Proteins in large extracellular vesicles from blood plasma of men with metastatic prostate cancer (rows 1–203 of 2845)

Large extracellular vesicles (L-EVs), membrane-bound particles released by cells that include tumour-derived large oncosomes, were pelleted by 10,000 g centrifugation from the blood plasma of men with metastatic prostate cancer. The proteins were then identified by data-independent mass spectrometry. Circulating vesicles come from many cell types, and in blood most come from platelets and other blood cells, so tumour-derived cargo makes up only part of what is recovered.

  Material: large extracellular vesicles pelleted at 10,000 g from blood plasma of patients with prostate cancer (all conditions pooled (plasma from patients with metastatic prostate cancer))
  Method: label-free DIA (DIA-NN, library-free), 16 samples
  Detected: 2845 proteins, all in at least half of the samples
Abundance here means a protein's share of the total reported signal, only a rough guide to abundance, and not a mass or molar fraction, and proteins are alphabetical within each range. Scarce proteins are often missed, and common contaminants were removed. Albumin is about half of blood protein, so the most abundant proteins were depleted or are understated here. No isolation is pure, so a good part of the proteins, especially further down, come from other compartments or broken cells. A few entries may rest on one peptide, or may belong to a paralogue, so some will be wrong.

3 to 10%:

| gene | protein id | protein name | usual location |
| --- | --- | --- | --- |
| ACTB/ACTG1 | P60709 | Actin, cytoplasmic 1 | cytoplasm and cytoskeleton |
| FGB | P02675 | Fibrinogen beta chain | secreted |
| PPBP | P02775 | Platelet basic protein | secreted |

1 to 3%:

| gene | accession | description | usual location |
| --- | --- | --- | --- |
| ACTG2/ACTA1 | P63267 | Actin, gamma-enteric smooth muscle | cytoplasm and cytoskeleton |
| APOH | P02749 | Beta-2-glycoprotein 1 | secreted |
| FGA | P02671 | Fibrinogen alpha chain | secreted |
| FGG | P02679 | Fibrinogen gamma chain | secreted |
| FLNA | P21333 | Filamin-A | cytoplasm and cell cortex |
| GP1BB | P13224 | Platelet glycoprotein Ib beta chain | membrane |
| ITGA2B | P08514 | Integrin alpha-IIb | membrane |
| ITGB3 | P05106 | Integrin beta-3 | cell membrane and cell projection |
| MYH9 | P35579 | Myosin-9 | cytoplasm and cytoskeleton |
| MYL9 | P24844 | Myosin regulatory light polypeptide 9 | cytoplasm and cytoskeleton |
| PF4 | P02776 | Platelet factor 4 | secreted |
| RAP1B/RAP1A | P61224 | Ras-related protein Rap-1b | cell membrane and cytoplasm |
| STOM | P27105 | Stomatin | cell membrane and cytoplasm |
| THBS1 | P07996 | Thrombospondin-1 | secreted and cell surface |
| TUBA4A/TUBA1C/TUBA8 | P68366 | Tubulin alpha-4A chain | cytoplasm and cytoskeleton |
| TUBB4A/TUBB/TUBB4B/… | P04350 | Tubulin beta-4A chain | cytoplasm and cytoskeleton |

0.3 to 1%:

| symbol | accession | protein | usual location |
| --- | --- | --- | --- |
| ACTG1 | P63261 | Actin, cytoplasmic 2 | cytoplasm and cytoskeleton |
| ACTN4/ACTN1 | O43707 | Alpha-actinin-4 | nucleus and cytoplasm |
| ATP2A3 | Q93084 | Sarcoplasmic/endoplasmic reticulum calcium ATPase 3 | nucleus and endoplasmic reticulum |
| ATP5F1A | P25705 | ATP synthase F(1) complex subunit alpha, mitochondrial | mitochondrion and cell membrane |
| CD9 | P21926 | CD9 antigen | cell membrane and membrane |
| FLNB/FLNA/FLNC | O75369 | Filamin-B | cytoplasm and cell cortex |
| GP9 | P14770 | Platelet glycoprotein IX | membrane |
| GSN | P06396 | Gelsolin | cytoplasm and cytoskeleton |
| HBB | P68871 | Hemoglobin subunit beta |  |
| HBD/HBB/HBG1/… | P02042 | Hemoglobin subunit delta |  |
| HLA-A | P04439 | HLA class I histocompatibility antigen, A alpha chain | cell membrane and endoplasmic reticulum |
| IGHG1 | P01857 | Immunoglobulin heavy constant gamma 1 | secreted and cell membrane |
| IGHG2/IGHG3/IGHG4 | P01859 | Immunoglobulin heavy constant gamma 2 | secreted and cell membrane |
| IGKC | P01834 | Immunoglobulin kappa constant | secreted and cell membrane |
| IGLC7 | A0M8Q6 | Immunoglobulin lambda constant 7 | secreted and cell membrane |
| MMRN1 | Q13201 | Multimerin-1 | secreted |
| MPIG6B | O95866 | Megakaryocyte and platelet inhibitory receptor G6b | endoplasmic reticulum and Golgi |
| MYH6/MYH9/MYH10/… | P13533 | Myosin-6 | cytoplasm and myofibril |
| MYL12B/MYL12A | O14950 | Myosin regulatory light chain 12B |  |
| MYL6 | P60660 | Myosin light polypeptide 6 |  |
| MYL6B/MYL6 | P14649 | Myosin light chain 6B |  |
| NID1 | P14543 | Nidogen-1 | secreted and extracellular space |
| RAB13/RAB15/RAB8A/… | P51153 | Ras-related protein Rab-13 | cell membrane and cytoplasmic vesicle membrane |
| RAB27B | O00194 | Ras-related protein Rab-27B | membrane and late endosome |
| SLC25A3 | Q00325 | Solute carrier family 25 member 3 | mitochondrion |
| SLC4A1 | P02730 | Band 3 anion transport protein | cell membrane and basolateral cell membrane |
| TLN1 | Q9Y490 | Talin-1 | cell projection and ruffle membrane |
| TPM3/TPM2/TPM1/… | P06753 | Tropomyosin alpha-3 chain | cytoplasm and cytoskeleton |
| TUBA1C | Q9BQE3 | Tubulin alpha-1C chain | cytoplasm and cytoskeleton |
| TUBAL3/TUBA4A/TUBA1C/… | A6NHL2 | Tubulin alpha chain-like 3 | cytoplasm and cytoskeleton |
| TUBB | P07437 | Tubulin beta chain | cytoplasm and cytoskeleton |
| TUBB1 | Q9H4B7 | Tubulin beta-1 chain | cytoplasm and cytoskeleton |
| TUBB3/TUBB6/TUBB1 | Q13509 | Tubulin beta-3 chain | cytoplasm and cytoskeleton |
| VDAC3 | Q9Y277 | Non-selective voltage-gated ion channel VDAC3 | mitochondrion and membrane |
| YWHAQ/YWHAB/YWHAG/… | P27348 | 14-3-3 protein theta | cytoplasm |
| YWHAZ | P63104 | 14-3-3 protein zeta/delta | cytoplasm and melanosome |

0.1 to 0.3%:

| gene | accession | protein name | usual location |
| --- | --- | --- | --- |
| ACADVL | P49748 | Very long-chain specific acyl-CoA dehydrogenase, mitochondrial | mitochondrion |
| ACTBL2 | Q562R1 | Beta-actin-like protein 2 | cytoplasm and cytoskeleton |
| ACTN1 | P12814 | Alpha-actinin-1 | cytoplasm and cytoskeleton |
| ARL6IP5 | O75915 | PRA1 family protein 3 | endoplasmic reticulum and cell membrane |
| ARPC4 | P59998 | Actin-related protein 2/3 complex subunit 4 | cytoplasm and cytoskeleton |
| ARPC5 | O15511 | Actin-related protein 2/3 complex subunit 5 | cytoplasm and cytoskeleton |
| ATP2A1/ATP2A2/ATP2A3 | O14983 | Sarcoplasmic/endoplasmic reticulum calcium ATPase 1 | endoplasmic reticulum and sarcoplasmic reticulum membrane |
| ATP2A2/ATP2A3 | P16615 | Sarcoplasmic/endoplasmic reticulum calcium ATPase 2 | endoplasmic reticulum and sarcoplasmic reticulum membrane |
| ATP5F1B | P06576 | ATP synthase F(1) complex subunit beta, mitochondrial | mitochondrion |
| ATP5MG | O75964 | ATP synthase F(0) complex subunit g, mitochondrial | mitochondrion |
| C3 | P01024 | Complement C3 | secreted and cell surface |
| CANX | P27824 | Calnexin | endoplasmic reticulum and mitochondrion |
| CCL5 | P13501 | C-C motif chemokine 5 | secreted |
| CD151 | P48509 | CD151 antigen | cell membrane |
| CD36 | P16671 | Platelet glycoprotein 4 | cell membrane and membrane raft |
| CD47 | Q08722 | Leukocyte surface antigen CD47 | cell membrane |
| CFL1 | P23528 | Cofilin-1 | nucleus and cytoplasm |
| CLINT1 | Q14677 | Clathrin interactor 1 | cytoplasm and perinuclear region |
| CLU | P10909 | Clusterin | secreted and cytoplasm |
| CYB5R3 | P00387 | NADH-cytochrome b5 reductase 3 | endoplasmic reticulum and mitochondrion |
| ENDOD1 | O94919 | Endonuclease domain-containing 1 protein | secreted |
| F11R | Q9Y624 | Junctional adhesion molecule A | cell junction and tight junction |
| F13A1 | P00488 | Coagulation factor XIII A chain | cytoplasm and secreted |
| F5 | P12259 | Coagulation factor V | secreted |
| FERMT3 | Q86UX7 | Fermitin family homolog 3 | cell projection and podosome |
| FLII | Q13045 | Protein flightless-1 homolog | nucleus and cytoplasm |
| GAPDH | P04406 | Glyceraldehyde-3-phosphate dehydrogenase | cytoplasm and cytosol |
| GNAI2 | P04899 | Guanine nucleotide-binding protein G(i) subunit alpha-2 | cytoplasm and cytoskeleton |
| GNAQ | P50148 | Guanine nucleotide-binding protein G(q) subunit alpha | cell membrane and Golgi |
| GP1BA | P07359 | Platelet glycoprotein Ib alpha chain | membrane |
| GPX1 | P07203 | Glutathione peroxidase 1 | cytoplasm and mitochondrion |
| HBA1 | P69905 | Hemoglobin subunit alpha |  |
| HK1 | P19367 | Hexokinase-1 | mitochondrion and cytoplasm |
| HLA-B/HLA-H/HLA-A/… | P01889 | HLA class I histocompatibility antigen, B alpha chain | cell membrane and endoplasmic reticulum |
| HLA-C | P10321 | HLA class I histocompatibility antigen, C alpha chain | cell membrane and endoplasmic reticulum |
| HP | P00738 | Haptoglobin | secreted |
| HPX | P02790 | Hemopexin | secreted |
| HRG | P04196 | Histidine-rich glycoprotein | secreted |
| HSPA8 | P11142 | Heat shock cognate 71 kDa protein | cytoplasm and melanosome |
| HSPD1 | P10809 | 60 kDa heat shock protein, mitochondrial | mitochondrion |
| HSPE1 | P61604 | 10 kDa heat shock protein, mitochondrial | mitochondrion |
| IDH2 | P48735 | Isocitrate dehydrogenase [NADP], mitochondrial | mitochondrion |
| IGHA1/IGHA2 | P01876 | Immunoglobulin heavy constant alpha 1 | secreted and cell membrane |
| IGHM | P01871 | Immunoglobulin heavy constant mu | secreted and cell membrane |
| ITGB1 | P05556 | Integrin beta-1 | cell membrane and cell projection |
| LTBP1 | Q14766 | Latent-transforming growth factor beta-binding protein 1 | secreted and extracellular space |
| MDH2 | P40926 | Malate dehydrogenase, mitochondrial | mitochondrion |
| MT-CO2 | P00403 | Cytochrome c oxidase subunit 2 | mitochondrion |
| PECAM1 | P16284 | Platelet endothelial cell adhesion molecule | cell membrane and membrane raft |
| PFN1 | P07737 | Profilin-1 | cytoplasm and cytoskeleton |
| PKM | P14618 | Pyruvate kinase PKM | cytoplasm and nucleus |
| PLEK | P08567 | Pleckstrin |  |
| PPIA | P62937 | Peptidyl-prolyl cis-trans isomerase A | cytoplasm and secreted |
| PPIF | P30405 | Peptidyl-prolyl cis-trans isomerase F, mitochondrial | mitochondrion |
| PRDX5 | P30044 | Peroxiredoxin-5, mitochondrial | mitochondrion and cytoplasm |
| PTGS1 | P23219 | Prostaglandin G/H synthase 1 | microsome membrane and endoplasmic reticulum |
| RAB10 | P61026 | Ras-related protein Rab-10 | cytoplasmic vesicle membrane and Golgi |
| RAB11B | Q15907 | Ras-related protein Rab-11B | recycling endosome membrane and cytoplasmic vesicle |
| RAB15 | P59190 | Ras-related protein Rab-15 | cell membrane |
| RAB1A/RAB1B | P62820 | Ras-related protein Rab-1A | Golgi and endoplasmic reticulum |
| RAB6A/RAB6B | P20340 | Ras-related protein Rab-6A | Golgi and cytoplasmic vesicle |
| RAB7A | P51149 | Ras-related protein Rab-7a | cytoplasmic vesicle and phagosome membrane |
| RAC2/RAC1 | P15153 | Ras-related C3 botulinum toxin substrate 2 | cytoplasm |
| RDH11 | Q8TC12 | Retinol dehydrogenase 11 | endoplasmic reticulum |
| RTN3 | O95197 | Reticulon-3 | endoplasmic reticulum and Golgi |
| RTN4 | Q9NQC3 | Reticulon-4 | endoplasmic reticulum and cell membrane |
| SELP | P16109 | P-selectin | cell membrane |
| SERPINA1 | P01009 | Alpha-1-antitrypsin | secreted and endoplasmic reticulum |
| SLC25A5/SLC25A6 | P05141 | ADP/ATP translocase 2 | mitochondrion and membrane |
| SLC2A3 | P11169 | Solute carrier family 2, facilitated glucose transporter member 3 | cell membrane and perikaryon |
| SOD2 | P04179 | Superoxide dismutase [Mn], mitochondrial | mitochondrion |
| TBXAS1 | P24557 | Thromboxane-A synthase | endoplasmic reticulum |
| TF | P02787 | Serotransferrin | secreted |
| TGFB1 | P01137 | Transforming growth factor beta-1 proprotein | secreted and extracellular space |
| TPM2/TPM4 | P07951 | Tropomyosin beta chain | cytoplasm and cytoskeleton |
| TPM4 | P67936 | Tropomyosin alpha-4 chain | cytoplasm and cytoskeleton |
| TREML1 | Q86YW5 | Trem-like transcript 1 protein | cell membrane and cytoplasm |
| UBB/UBC/RPS27A/… | P0CG47 | Polyubiquitin-B | cytoplasm and nucleus |
| VCL | P18206 | Vinculin | cell membrane and cell junction |
| VDAC2 | P45880 | Non-selective voltage-gated ion channel VDAC2 | mitochondrion and membrane |
| WDR1 | O75083 | WD repeat-containing protein 1 | cytoplasm and cytoskeleton |

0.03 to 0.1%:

| gene | accession | description | usual location |
| --- | --- | --- | --- |
| A2M | P01023 | Alpha-2-macroglobulin | secreted |
| ACTR2 | P61160 | Actin-related protein 2 | cytoplasm and cytoskeleton |
| ALDOA | P04075 | Fructose-bisphosphate aldolase A | cytoplasm and myofibril |
| ANK1 | P16157 | Ankyrin-1 | cytoplasm and cytoskeleton |
| APOA1 | P02647 | Apolipoprotein A-I | secreted |
| ARPC3 | O15145 | Actin-related protein 2/3 complex subunit 3 | cytoplasm and cytoskeleton |
| ATP5F1C | P36542 | ATP synthase F(1) complex subunit gamma, mitochondrial | mitochondrion |
| ATP5MF | P56134 | ATP synthase F(0) complex subunit f, mitochondrial | mitochondrion |
| ATP5PD | O75947 | ATP synthase peripheral stalk subunit d, mitochondrial | mitochondrion |
| ATP5PO | P48047 | ATP synthase peripheral stalk subunit OSCP, mitochondrial | mitochondrion |
| B2M | P61769 | Beta-2-microglobulin | secreted and cell surface |
| CAP1 | Q01518 | Adenylyl cyclase-associated protein 1 | cell membrane |
| CAPZA2/CAPZA1 | P47755 | F-actin-capping protein subunit alpha-2 |  |
| CAVIN2 | O95810 | Caveolae-associated protein 2 | cytoplasm and cytosol |
| CD63 | P08962 | CD63 antigen | cell membrane and lysosome |
| CLTC | Q00610 | Clathrin heavy chain 1 | cytoplasmic vesicle membrane and membrane |
| CORO1C | Q9ULV4 | Coronin-1C | cell membrane and cell projection |
| COX4I1 | P13073 | Cytochrome c oxidase subunit 4 isoform 1, mitochondrial | mitochondrion |
| CS | O75390 | Citrate synthase, mitochondrial | mitochondrion |
| DDOST | P39656 | Dolichyl-diphosphooligosaccharide--protein glycosyltransferase 48 kDa subunit | endoplasmic reticulum |
| EMILIN1 | Q9Y6C2 | EMILIN-1 | secreted and extracellular space |
| ESAM | Q96AP7 | Endothelial cell-selective adhesion molecule | cell junction and adherens junction |
| ETFB | P38117 | Electron transfer flavoprotein subunit beta | mitochondrion |
| EZR/MSN/RDX | P15311 | Ezrin | apical cell membrane and cell projection |
| FCER1G | P30273 | High affinity immunoglobulin epsilon receptor subunit gamma | cell membrane |
| GNB1/GNB2/GNB4 | P62873 | Guanine nucleotide-binding protein G(I)/G(S)/G(T) subunit beta-1 |  |
| GP5 | P40197 | Platelet glycoprotein V | membrane |
| GPD2 | P43304 | Glycerol-3-phosphate dehydrogenase, mitochondrial | mitochondrion |
| HADHB | P55084 | Trifunctional enzyme subunit beta, mitochondrial | mitochondrion and endoplasmic reticulum |
| HPSE | Q9Y251 | Heparanase | lysosome and secreted |
| HSD17B4 | P51659 | Peroxisomal multifunctional enzyme type 2 | peroxisome |
| HSP90B1 | P14625 | Endoplasmin | endoplasmic reticulum and sarcoplasmic reticulum lumen |
| HSPA5 | P11021 | Endoplasmic reticulum chaperone BiP | endoplasmic reticulum and melanosome |
| HSPA9 | P38646 | Stress-70 protein, mitochondrial | mitochondrion and nucleus |
| HSPB1 | P04792 | Heat shock protein beta-1 | cytoplasm and nucleus |
| IDH1/IDH2 | O75874 | Isocitrate dehydrogenase [NADP] cytoplasmic | cytoplasm and cytosol |
| ILK | Q13418 | Scaffold protein ILK | cell junction and focal adhesion |
| ITGA6 | P23229 | Integrin alpha-6 | cell membrane |
| LIMS1 | P48059 | LIM and senescent cell antigen-like-containing domain protein 1 | cell junction and focal adhesion |
| LRRC59 | Q96AG4 | Leucine-rich repeat-containing protein 59 | microsome membrane and endoplasmic reticulum |
| ME2 | P23368 | NAD-dependent malic enzyme, mitochondrial | mitochondrion |
| MYADM | Q96S97 | Myeloid-associated differentiation marker | membrane |
| PARVB | Q9HBI1 | Beta-parvin | cell junction and focal adhesion |
| PDIA3 | P30101 | Protein disulfide-isomerase A3 | endoplasmic reticulum and melanosome |
| PDIA6 | Q15084 | Protein disulfide-isomerase A6 | endoplasmic reticulum and cell membrane |
| PRDX3 | P30048 | Thioredoxin-dependent peroxide reductase, mitochondrial | mitochondrion and cytoplasm |
| PTPRJ | Q12913 | Receptor-type tyrosine-protein phosphatase eta | cell membrane and cell projection |
| PTTG1IP | P53801 | Pituitary tumor-transforming gene 1 protein-interacting protein | membrane and cytoplasm |
| RAB14 | P61106 | Ras-related protein Rab-14 | recycling endosome and early endosome membrane |
| RAB32 | Q13637 | Ras-related protein Rab-32 | mitochondrion and cytoplasmic vesicle |
| RAB6B | Q9NRW1 | Ras-related protein Rab-6B | Golgi and endoplasmic reticulum |
| RPN1 | P04843 | Dolichyl-diphosphooligosaccharide--protein glycosyltransferase subunit 1 | endoplasmic reticulum and melanosome |
| RSU1 | Q15404 | Ras suppressor protein 1 |  |
| SACM1L | Q9NTJ5 | Phosphatidylinositol-3-phosphatase SAC1 | endoplasmic reticulum and Golgi |
| SIAE | Q9HAT2 | Sialate O-acetylesterase | lysosome and cytoplasm |
| SLC25A6 | P12236 | ADP/ATP translocase 3 | mitochondrion and membrane |
| SLC2A1 | P11166 | Solute carrier family 2, facilitated glucose transporter member 1 | cell membrane and melanosome |
| SPTA1 | P02549 | Spectrin alpha chain, erythrocytic 1 | cytoplasm and cytoskeleton |
| STIM1 | Q13586 | Stromal interaction molecule 1 | cell membrane and endoplasmic reticulum |
| STXBP2 | Q15833 | Syntaxin-binding protein 2 |  |
| TMED9 | Q9BVK6 | Transmembrane emp24 domain-containing protein 9 | endoplasmic reticulum and Golgi |
| TPM1 | P09493 | Tropomyosin alpha-1 chain | cytoplasm and cytoskeleton |
| TST | Q16762 | Thiosulfate sulfurtransferase | mitochondrion |
| TUBA8 | Q9NY65 | Tubulin alpha-8 chain | cytoplasm and cytoskeleton |
| VDAC1 | P21796 | Non-selective voltage-gated ion channel VDAC1 | mitochondrion and cell membrane |
| VTN | P04004 | Vitronectin | secreted and extracellular space |
| VWF | P04275 | von Willebrand factor | secreted and extracellular space |

Platelet proteins dominate the top of the list, including platelet basic protein, platelet factor 4, integrin alpha-IIb and beta-3, glycoproteins Ib beta and IX, and multimerin-1, together with actin, tubulin and myosin cytoskeleton. This is consistent with platelet-derived microvesicles making up much of the large-vesicle pellet in plasma. Abundant plasma proteins (fibrinogen chains, immunoglobulins) co-pellet with the vesicles, and hemoglobin and band 3 point to some red-cell material.